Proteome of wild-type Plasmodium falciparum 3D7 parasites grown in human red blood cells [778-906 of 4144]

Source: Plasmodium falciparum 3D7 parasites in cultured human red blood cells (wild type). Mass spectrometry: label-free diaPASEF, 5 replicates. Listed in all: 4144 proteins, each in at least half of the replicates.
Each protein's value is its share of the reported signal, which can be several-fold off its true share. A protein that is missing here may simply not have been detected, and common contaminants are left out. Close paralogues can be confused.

{"rank": 778, "gene": "PF3D7_1437000", "accession": "Q8IL96", "description": "N-acetyltransferase, GNAT family, putative", "amount (ppm)": 290}
{"rank": 779, "gene": "PF3D7_1451600", "accession": "Q8IKW0", "description": "LCCL domain-containing protein", "amount (ppm)": 290}
{"rank": 780, "gene": "PF3D7_1218900", "accession": "Q8I5L8", "description": "WD repeat-containing protein, putative", "amount (ppm)": 290}
{"rank": 781, "gene": "PF3D7_1027700.1", "accession": "A0A143ZXT2", "description": "Centrin-3", "amount (ppm)": 290}
{"rank": 782, "gene": "PF3D7_0816600", "accession": "Q8IB03", "description": "Chaperone protein ClpB1", "amount (ppm)": 290}
{"rank": 783, "gene": "PF3D7_1251000", "accession": "A0A144A1J3", "description": "HSP20-like chaperone, putative", "amount (ppm)": 290}
{"rank": 784, "gene": "PF3D7_0214100", "accession": "O96221", "description": "Protein transport protein SEC31", "amount (ppm)": 290}
{"rank": 785, "gene": "PF3D7_1118200", "accession": "Q8III6", "description": "Heat shock protein 90, putative", "amount (ppm)": 290}
{"rank": 786, "gene": "PF3D7_0731600", "accession": "Q8I6Z1", "description": "Acyl-CoA synthetase", "amount (ppm)": 290}
{"rank": 787, "gene": "NMT", "accession": "Q8ILW6", "description": "Glycylpeptide N-tetradecanoyltransferase", "amount (ppm)": 290}
{"rank": 788, "gene": "PF13_0326", "accession": "Q8ID92", "description": "Cofilin/actin-depolymerizing factor homolog 2", "amount (ppm)": 290}
{"rank": 789, "gene": "PF3D7_1466600", "accession": "Q8IKH1", "description": "Enkurin domain-containing protein, putative", "amount (ppm)": 290}
{"rank": 790, "gene": "PF3D7_1212000", "accession": "Q8I5T2", "description": "Glutathione peroxidase", "amount (ppm)": 290}
{"rank": 791, "gene": "PF3D7_1003500", "accession": "Q8IK02", "description": "40S ribosomal protein S20e, putative", "amount (ppm)": 290}
{"rank": 792, "gene": "PF3D7_0702500", "accession": "Q8IC42", "description": "Uncharacterized protein", "amount (ppm)": 290}
{"rank": 793, "gene": "PF3D7_0819600", "accession": "Q8IB31", "description": "Ubiquitin-like domain-containing protein", "amount (ppm)": 290}
{"rank": 794, "gene": "PF3D7_0318200", "accession": "O77375", "description": "DNA-directed RNA polymerase subunit", "amount (ppm)": 290}
{"rank": 795, "gene": "PF3D7_0817700", "accession": "C0H4V4", "description": "Rhoptry neck protein 5", "amount (ppm)": 290}
{"rank": 796, "gene": "PF3D7_0926700", "accession": "Q8I2P2", "description": "Glutamine-dependent NAD(+) synthetase, putative", "amount (ppm)": 280}
{"rank": 797, "gene": "PF3D7_1346200", "accession": "A0A5K1K8D5", "description": "Nuclear import protein MOG1, putative", "amount (ppm)": 280}
{"rank": 798, "gene": "PF3D7_0922400", "accession": "Q8I2T0", "description": "p-aminobenzoic acid synthase", "amount (ppm)": 280}
{"rank": 799, "gene": "PF3D7_0423700", "accession": "Q8IFM9", "description": "Early transcribed membrane protein 4", "amount (ppm)": 280}
{"rank": 800, "gene": "PF3D7_1459000", "accession": "Q8IKP1", "description": "ATP-dependent RNA helicase DBP5", "amount (ppm)": 280}
{"rank": 801, "gene": "PF3D7_0103200", "accession": "Q8I2A8", "description": "Nucleoside transporter 4", "amount (ppm)": 280}
{"rank": 802, "gene": "PF3D7_0115100", "accession": "Q8I2C9", "description": "PRESAN domain-containing protein", "amount (ppm)": 280}
{"rank": 803, "gene": "PF3D7_0530000", "accession": "Q8I3G7", "description": "Uncharacterized protein", "amount (ppm)": 280}
{"rank": 804, "gene": "PF3D7_1458400", "accession": "Q8IKP7", "description": "Aminodeoxychorismate lyase", "amount (ppm)": 280}
{"rank": 805, "gene": "PF3D7_0908000", "accession": "C0H524", "description": "Plasma membrane protein 1, putative", "amount (ppm)": 280}
{"rank": 806, "gene": "PF3D7_0617000", "accession": "C6KT11", "description": "Mitochondrial import receptor subunit TOM40, putative", "amount (ppm)": 280}
{"rank": 807, "gene": "PF3D7_0211200", "accession": "O96193", "description": "Ras-related protein Rab-5A", "amount (ppm)": 280}
{"rank": 808, "gene": "PF3D7_0103900", "accession": "Q8I2A1", "description": "Parasite-infected erythrocyte surface protein", "amount (ppm)": 280}
{"rank": 809, "gene": "PF3D7_0826500", "accession": "C0H4Y0", "description": "Ubiquitin conjugation factor E4 B, putative", "amount (ppm)": 280}
{"rank": 810, "gene": "PF3D7_0505200", "accession": "Q8I450", "description": "Actin-like protein, putative", "amount (ppm)": 280}
{"rank": 811, "gene": "PF3D7_0104500", "accession": "Q8I294", "description": "Uncharacterized protein", "amount (ppm)": 280}
{"rank": 812, "gene": "PF3D7_1244600", "accession": "Q8I4Y5", "description": "ADP-ribosylation factor GTPase-activating protein", "amount (ppm)": 280}
{"rank": 813, "gene": "PF3D7_0109950", "accession": "A0A143ZXB9", "description": "Uncharacterized protein", "amount (ppm)": 280}
{"rank": 814, "gene": "PF3D7_1222100", "accession": "Q8I5J2", "description": "Uncharacterized protein", "amount (ppm)": 280}
{"rank": 815, "gene": "PF3D7_0303000", "accession": "O77313", "description": "Vesicle-fusing ATPase", "amount (ppm)": 280}
{"rank": 816, "gene": "PF3D7_1324800", "accession": "Q8IE69", "description": "Dihydrofolate synthase/folylpolyglutamate synthase", "amount (ppm)": 280}
{"rank": 817, "gene": "PF3D7_0927300", "accession": "Q8I2N6", "description": "Fumarate hydratase", "amount (ppm)": 280}
{"rank": 818, "gene": "PF3D7_1447900", "accession": "Q8IKZ6", "description": "Multidrug resistance protein 2", "amount (ppm)": 280}
{"rank": 819, "gene": "PF3D7_0909900", "accession": "Q8I353", "description": "Helicase SKI2W, putative", "amount (ppm)": 280}
{"rank": 820, "gene": "PF3D7_0810000", "accession": "Q8IAT5", "description": "Acyl-CoA binding protein, putative", "amount (ppm)": 280}
{"rank": 821, "gene": "PF3D7_0216400", "accession": "O96243", "description": "Vacuolar protein sorting-associated protein 45", "amount (ppm)": 280}
{"rank": 822, "gene": "PF3D7_0206700", "accession": "Q7KWJ4", "description": "Adenylosuccinate lyase", "amount (ppm)": 280}
{"rank": 823, "gene": "PF3D7_1250700", "accession": "Q8I4S7", "description": "Transcription initiation factor IIA subunit 2, putative", "amount (ppm)": 280}
{"rank": 824, "gene": "PF3D7_1435700.1", "accession": "Q8ILA7", "description": "Ataxin-2 like protein, putative", "amount (ppm)": 280}
{"rank": 825, "gene": "PF3D7_1033700", "accession": "Q8IJ72", "description": "Bromodomain protein 1", "amount (ppm)": 280}
{"rank": 826, "gene": "PF3D7_0903500", "accession": "Q8I3B3", "description": "Nucleoporin NUP138, putative", "amount (ppm)": 280}
{"rank": 827, "gene": "PF3D7_1357900", "accession": "Q8IDC6", "description": "Pyrroline-5-carboxylate reductase, putative", "amount (ppm)": 280}
{"rank": 828, "gene": "PF3D7_0422700", "accession": "Q8IFN9", "description": "Eukaryotic initiation factor 4A-III, putative", "amount (ppm)": 280}
{"rank": 829, "gene": "PLSCR", "accession": "Q8IJH8", "description": "Phospholipid scramblase", "amount (ppm)": 270}
{"rank": 830, "gene": "PF3D7_1213600", "accession": "Q8I5R9", "description": "Dynein light chain", "amount (ppm)": 270}
{"rank": 831, "gene": "PF3D7_1003700", "accession": "Q8IK00", "description": "Exonuclease 1", "amount (ppm)": 270}
{"rank": 832, "gene": "LSM4", "accession": "Q8IIT3", "description": "U6 snRNA-associated Sm-like protein LSm4", "amount (ppm)": 270}
{"rank": 833, "gene": "PF3D7_1004300", "accession": "Q8IJZ4", "description": "E3 ubiquitin-protein ligase, putative", "amount (ppm)": 270}
{"rank": 834, "gene": "PF3D7_1346400", "accession": "C0H5H6", "description": "VPS13 domain-containing protein, putative", "amount (ppm)": 270}
{"rank": 835, "gene": "PF3D7_0808400", "accession": "C0H4T1", "description": "Coatomer subunit epsilon, putative", "amount (ppm)": 270}
{"rank": 836, "gene": "PF3D7_0936800", "accession": "Q8I2F2", "description": "PRESAN domain-containing protein", "amount (ppm)": 270}
{"rank": 837, "gene": "PF3D7_0402000", "accession": "Q8I206", "description": "PRESAN domain-containing protein", "amount (ppm)": 270}
{"rank": 838, "gene": "PF3D7_1362700", "accession": "C0H5K2", "description": "Uncharacterized protein", "amount (ppm)": 270}
{"rank": 839, "gene": "PF3D7_1362000", "accession": "A0A5K1K922", "description": "Cytochrome c oxidase subunit ApiCOX24, putative", "amount (ppm)": 270}
{"rank": 840, "gene": "PF3D7_0109000", "accession": "Q8I253", "description": "Photosensitized INA-labeled protein PHIL1", "amount (ppm)": 270}
{"rank": 841, "gene": "PF3D7_0625700", "accession": "C6KT93", "description": "Uncharacterized protein", "amount (ppm)": 270}
{"rank": 842, "gene": "SEC11", "accession": "Q8IE14", "description": "Signal peptidase complex catalytic subunit SEC11", "amount (ppm)": 270}
{"rank": 843, "gene": "PF3D7_1122400", "accession": "Q8IIE2", "description": "Uncharacterized protein", "amount (ppm)": 270}
{"rank": 844, "gene": "PF3D7_0926500", "accession": "Q8I2P4", "description": "Tetratricopeptide repeat protein, putative", "amount (ppm)": 270}
{"rank": 845, "gene": "PF3D7_0905900", "accession": "Q8I390", "description": "Coatomer subunit beta'", "amount (ppm)": 270}
{"rank": 846, "gene": "PF3D7_0909600", "accession": "Q8I356", "description": "Uncharacterized protein", "amount (ppm)": 270}
{"rank": 847, "gene": "PF3D7_1413900", "accession": "Q8ILV6", "description": "DnaJ protein, putative", "amount (ppm)": 270}
{"rank": 848, "gene": "PF3D7_0915000", "accession": "Q8I302", "description": "Type II NADH:ubiquinone oxidoreductase", "amount (ppm)": 270}
{"rank": 849, "gene": "PF3D7_1345300", "accession": "C0H5H3", "description": "Uncharacterized protein", "amount (ppm)": 260}
{"rank": 850, "gene": "PFE1445c", "accession": "Q8I3H7", "description": "T-cell immunomodulatory protein homolog", "amount (ppm)": 260}
{"rank": 851, "gene": "PF3D7_0109100", "accession": "Q8I252", "description": "LCCL domain-containing protein", "amount (ppm)": 260}
{"rank": 852, "gene": "PF3D7_0103300", "accession": "B9ZSI0", "description": "RING-type domain-containing protein", "amount (ppm)": 260}
{"rank": 853, "gene": "PF3D7_1447800", "accession": "Q8IKZ7", "description": "Calponin homology domain-containing protein, putative", "amount (ppm)": 260}
{"rank": 854, "gene": "PF3D7_1455800", "accession": "Q8IKS0", "description": "LCCL domain-containing protein", "amount (ppm)": 260}
{"rank": 855, "gene": "PF3D7_0808300", "accession": "Q8IAS1", "description": "Ubiquitin regulatory protein, putative", "amount (ppm)": 260}
{"rank": 856, "gene": "PF3D7_1002100", "accession": "Q8IK15", "description": "EMP1-trafficking protein", "amount (ppm)": 260}
{"rank": 857, "gene": "PF3D7_1134800", "accession": "Q8II16", "description": "Coatomer subunit delta", "amount (ppm)": 260}
{"rank": 858, "gene": "PF3D7_1237200", "accession": "Q8I551", "description": "Uncharacterized protein", "amount (ppm)": 260}
{"rank": 859, "gene": "PF3D7_0108500", "accession": "Q8I257", "description": "ELM2 domain-containing protein", "amount (ppm)": 260}
{"rank": 860, "gene": "PF3D7_1121100", "accession": "Q8IIF6", "description": "Uncharacterized protein", "amount (ppm)": 260}
{"rank": 861, "gene": "PF3D7_0212900", "accession": "O96210", "description": "Arginyl-tRNA--protein transferase", "amount (ppm)": 260}
{"rank": 862, "gene": "PF3D7_0620100", "accession": "C6KT41", "description": "ATP synthase-associated protein, putative", "amount (ppm)": 260}
{"rank": 863, "gene": "PF3D7_1457900", "accession": "Q8IKQ1", "description": "Uncharacterized protein", "amount (ppm)": 260}
{"rank": 864, "gene": "PF3D7_1022600", "accession": "Q8IJH9", "description": "Kelch protein K10", "amount (ppm)": 260}
{"rank": 865, "gene": "PF3D7_0903400", "accession": "Q8I3B4", "description": "ATP-dependent RNA helicase DDX60, putative", "amount (ppm)": 260}
{"rank": 866, "gene": "PF3D7_0802800", "accession": "Q8IAM8", "description": "Serine/threonine-protein phosphatase", "amount (ppm)": 260}
{"rank": 867, "gene": "PF3D7_1220900", "accession": "Q8I5K4", "description": "Heterochromatin protein 1", "amount (ppm)": 260}
{"rank": 868, "gene": "PF3D7_1452000", "accession": "Q8IKV6", "description": "Rhoptry neck protein 2", "amount (ppm)": 260}
{"rank": 869, "gene": "PF3D7_1335100", "accession": "Q8IDX8", "description": "Merozoite surface protein 7", "amount (ppm)": 260}
{"rank": 870, "gene": "PF3D7_0925700", "accession": "Q7K6A1", "description": "Histone deacetylase", "amount (ppm)": 260}
{"rank": 871, "gene": "PF3D7_1116000", "accession": "Q8IIK5", "description": "Rhoptry neck protein 4", "amount (ppm)": 260}
{"rank": 872, "gene": "PF3D7_1451800", "accession": "Q8IKV8", "description": "Sortilin", "amount (ppm)": 260}
{"rank": 873, "gene": "PF3D7_1475500", "accession": "Q8IK83", "description": "LCCL domain-containing protein", "amount (ppm)": 260}
{"rank": 874, "gene": "PF3D7_1102600", "accession": "Q8IIX4", "description": "Pv-fam-d protein", "amount (ppm)": 260}
{"rank": 875, "gene": "PF3D7_0915700", "accession": "Q8I2Z5", "description": "Cytochrome c oxidase subunit ApiCOX30, putative", "amount (ppm)": 260}
{"rank": 876, "gene": "PF3D7_1407000", "accession": "Q8IM24", "description": "LCCL/lectin adhesive-like protein 1", "amount (ppm)": 260}
{"rank": 877, "gene": "PF3D7_1355800", "accession": "C0H5I5", "description": "Splicing factor subunit", "amount (ppm)": 260}
{"rank": 878, "gene": "PF3D7_1107300", "accession": "Q8IIS9", "description": "Polyadenylate-binding protein-interacting protein 1, putative", "amount (ppm)": 260}
{"rank": 879, "gene": "PF3D7_1426200", "accession": "Q8ILK1", "description": "Protein arginine N-methyltransferase 1", "amount (ppm)": 260}
{"rank": 880, "gene": "PF3D7_1412600", "accession": "Q8ILW8", "description": "Deoxyhypusine synthase", "amount (ppm)": 260}
{"rank": 881, "gene": "PF3D7_1229300", "accession": "Q8I5C6", "description": "Rhoptry protein", "amount (ppm)": 260}
{"rank": 882, "gene": "PF3D7_0410600", "accession": "Q9U0I2", "description": "Hsp70 nucleotide exchange factor FES1", "amount (ppm)": 260}
{"rank": 883, "gene": "PF3D7_1421900", "accession": "Q8ILN2", "description": "Copper transporter", "amount (ppm)": 260}
{"rank": 884, "gene": "PF3D7_1116500", "accession": "Q8IIK1", "description": "Folate transporter 2", "amount (ppm)": 260}
{"rank": 885, "gene": "PF3D7_0630600", "accession": "C6KTE1", "description": "DUF4205 domain-containing protein", "amount (ppm)": 250}
{"rank": 886, "gene": "PF3D7_1003600", "accession": "Q8IK01", "description": "Inner membrane complex protein 1c, putative", "amount (ppm)": 250}
{"rank": 887, "gene": "PF3D7_1025300", "accession": "Q8IJF2", "description": "Aspartyl protease", "amount (ppm)": 250}
{"rank": 888, "gene": "PF3D7_1012500", "accession": "Q8IJS0", "description": "Phosphoglucomutase, putative", "amount (ppm)": 250}
{"rank": 889, "gene": "PF3D7_1126800", "accession": "Q8II95", "description": "RNA-binding protein, putative", "amount (ppm)": 250}
{"rank": 890, "gene": "PF3D7_0308600", "accession": "O77325", "description": "Pre-mRNA-processing factor 19", "amount (ppm)": 250}
{"rank": 891, "gene": "PF3D7_0813200", "accession": "Q8IAW7", "description": "CS domain protein, putative", "amount (ppm)": 250}
{"rank": 892, "gene": "PF3D7_0931400", "accession": "C0H579", "description": "PUB domain-containing protein, putative", "amount (ppm)": 250}
{"rank": 893, "gene": "PF3D7_1118000", "accession": "Q8III8", "description": "Uncharacterized protein", "amount (ppm)": 250}
{"rank": 894, "gene": "PF3D7_1218600", "accession": "Q8I5M2", "description": "Arginyl-tRNA synthetase", "amount (ppm)": 250}
{"rank": 895, "gene": "PF3D7_0928100", "accession": "Q8I2M8", "description": "Enkurin domain-containing protein", "amount (ppm)": 250}
{"rank": 896, "gene": "PF3D7_1418000", "accession": "Q8ILR6", "description": "Ubiquitin fusion degradation protein 1, putative", "amount (ppm)": 250}
{"rank": 897, "gene": "PF3D7_1333300", "accession": "Q8IDZ5", "description": "Transmembrane emp24 domain-containing protein, putative", "amount (ppm)": 250}
{"rank": 898, "gene": "PF3D7_1328100", "accession": "Q8I6T3", "description": "Proteasome subunit beta", "amount (ppm)": 250}
{"rank": 899, "gene": "PF3D7_1455500", "accession": "Q8IKS3", "description": "AP-1 complex subunit gamma, putative", "amount (ppm)": 250}
{"rank": 900, "gene": "PF3D7_1126900", "accession": "Q8II94", "description": "Sm protein F", "amount (ppm)": 250}
{"rank": 901, "gene": "PF3D7_1337700", "accession": "Q8IDV6", "description": "Phosphoinositide-binding protein PH2", "amount (ppm)": 250}
{"rank": 902, "gene": "PF3D7_0519700", "accession": "C0H4F1", "description": "FoP domain-containing protein, putative", "amount (ppm)": 250}
{"rank": 903, "gene": "PF3D7_1419200", "accession": "Q8ILQ8", "description": "Thioredoxin-like protein, putative", "amount (ppm)": 250}
{"rank": 904, "gene": "PF3D7_1340700", "accession": "C0H5G2", "description": "Ras-related protein Rab-11B", "amount (ppm)": 250}
{"rank": 905, "gene": "PF3D7_0624600", "accession": "C6KT82", "description": "SNF2 helicase, putative", "amount (ppm)": 250}
{"rank": 906, "gene": "PF3D7_0403200", "accession": "Q8I1Z8", "description": "Pre-mRNA splicing factor, putative", "amount (ppm)": 250}